== High-fat diet versus chow: cecal polar metabolites in C57BL/6J mice ==

C57BL/6J mice, a strain prone to diet-induced obesity, were fed either chow or a 60%-fat diet from 7 to 11 weeks of age, with placebo water in the high-fat group. Cecal contents were collected after a 2-hour fast. They were profiled by hydrophilic-interaction LC-MS in positive ion mode.

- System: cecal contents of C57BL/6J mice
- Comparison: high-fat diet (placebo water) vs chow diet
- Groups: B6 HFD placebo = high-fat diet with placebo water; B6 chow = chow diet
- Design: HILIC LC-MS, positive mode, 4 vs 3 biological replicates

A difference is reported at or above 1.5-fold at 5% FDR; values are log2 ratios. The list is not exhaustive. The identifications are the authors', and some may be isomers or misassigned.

Of 94 compounds tested, 15 were higher and 21 lower in “B6 HFD placebo” than in “B6 chow”.

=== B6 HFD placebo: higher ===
CAR 14:2: +6.8, q=0.0003; Asparagine: +5.2, q=6e-05; Spermidine: +3.5, q=0.001; CAR 5:0: +3.5, q=0.002; 5'-Methylthioadenosine: +3.2, q=0.002; CAR 20:4: +3.0, q=0.002; CAR 12:0: +3.0, q=0.009; CAR 18:0: +2.9, q=0.002; CAR 18:1: +2.8, q=0.003; CAR 16:0: +2.5, q=0.003; CAR 14:1: +2.2, q=0.01; CAR 18:2: +1.9, q=0.02; CAR 14:0: +1.8, q=0.01; CAR 16:0;O: +1.2, q=0.04.

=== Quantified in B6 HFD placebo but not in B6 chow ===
S-Adenosylmethionine: 4/4 replicates.

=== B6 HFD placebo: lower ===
N-Acetylhistamine: -7.9, q=2e-07; Histamine: -7.1, q=1e-06; Xanthosine: -5.5, q=1e-05; cis-3-Hydroxyproline: -5.5, q=1e-06; Putrescine: -3.5, q=0.0008; Deoxyadenosine: -3.3, q=0.009; Aspartic acid: -2.8, q=0.002; Adenosine: -2.5, q=0.002; Imidazoleacetic acid: -2.4, q=0.003; 5-Aminolevulinic acid: -2.3, q=0.007; 1-Methylhistamine: -2.2, q=0.004; Pipecolic acid: -2.2, q=0.0006; Thymidine: -1.9, q=0.003; Glycerophosphocholine: -1.9, q=0.04; Dimethylarginine: -1.8, q=0.001; Glutamic acid: -1.8, q=0.002; N6,N6,N6-Trimethyllysine: -1.7, q=0.002; Histidinol: -1.5, q=0.008; Methionine sulfoxide: -1.5, q=0.02; NMMA: -1.1, q=0.01; SDMA: -1.0, q=0.01.

Many acylcarnitines, from CAR 5:0 to CAR 20:4, are higher on the high-fat diet, consistent with more fat reaching the gut. N-acetylhistamine and histamine fall by two orders of magnitude, and xanthosine and cis-3-hydroxyproline also decrease strongly.